**Pseudomonas aeruginosa ygaU (Putative LysM domain protein) [A0A0H2ZIP1]**

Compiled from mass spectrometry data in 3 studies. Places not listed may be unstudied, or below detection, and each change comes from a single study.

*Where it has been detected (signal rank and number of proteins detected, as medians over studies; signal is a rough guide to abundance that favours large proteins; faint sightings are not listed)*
* pellicle biofilm: no. 260 of 1800 (1 study)

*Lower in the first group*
* nutrient-replete growth vs 48 h nitrogen starvation [Pseudomonas aeruginosa UCBPP-PA14 cells in MOPS minimal medium]: 6x (n=4)

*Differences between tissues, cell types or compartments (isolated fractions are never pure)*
* polyphosphate granule-enriched pellet vs whole cell lysate [Pseudomonas aeruginosa UCBPP-PA14 cells grown in minimal medium]: quantified only in Whole lysate (n=2)